Title: DIS3 homolog, exosome endoribonuclease and 3'-5' exoribonuclease (DIS3) in Sus scrofa

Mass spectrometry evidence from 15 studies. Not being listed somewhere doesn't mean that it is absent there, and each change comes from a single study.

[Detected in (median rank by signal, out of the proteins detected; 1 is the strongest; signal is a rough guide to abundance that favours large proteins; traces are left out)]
• pancreatic ductal organoids; no. 1400 of 8300 (1 study)
• pancreas; no. 1900 of 6500 (2 studies, 1500 to 2300)
• granulosa cells; no. 1400 of 3700 (2 studies, 1100 to 1700)
• ileum; no. 1600 of 3300 (1 study)
• lung; no. 2200 of 6100 (1 study)
• kidney; no. 1800 of 3300 (1 study)
• distal colon; no. 1800 of 3200 (1 study)
• peripheral blood mononuclear cells; no. 1700 of 2800 (1 study)
• lung; no. 2400 of 4600 (1 study)
• proximal colon; no. 2200 of 3500 (1 study)
• cecum; no. 2300 of 3500 (1 study)
• liver; no. 2900 of 5600 (1 study)
• longissimus dorsi muscle; no. 2800 of 5100 (1 study)
• left atrium; no. 3000 of 5200 (1 study)
• endometrium; no. 3000 of 5100 (1 study)
• anterior pituitary cells; no. 3400 of 6400 (1 study)
• right atrium; no. 3400 of 5200 (1 study)
• left ventricle; no. 3300 of 5000 (1 study)
• right ventricle; no. 3300 of 5000 (1 study)

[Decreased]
• 6 months vs 0 months old, large-body Lijiang pigs — longissimus dorsi muscle of large-body Lijiang pigs — 1.6-fold (n=3)
• 6 months vs 0 months old, small-body Lijiang pigs — longissimus dorsi muscle of small-body Lijiang pigs — 2.2-fold (n=3)